**Bordetella pertussis CRM domain-containing protein (BP1079) [Q7VZ55]**

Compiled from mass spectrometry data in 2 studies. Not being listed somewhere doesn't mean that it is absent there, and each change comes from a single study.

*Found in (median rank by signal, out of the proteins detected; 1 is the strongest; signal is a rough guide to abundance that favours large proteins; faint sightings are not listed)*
- cultured cells  rank 520 of 1500 (1 study)

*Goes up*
- hfq deletion vs wild type, both in iron-replete medium, in Bordetella pertussis Tohama I cultured in Steiner-Scholte medium: quantified only in hfq mutant iron-replete (n=4)

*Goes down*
- iron-depleted vs iron-replete medium, hfq mutant, in Bordetella pertussis Tohama I cultured in Steiner-Scholte medium: quantified only in hfq mutant iron-replete (n=4)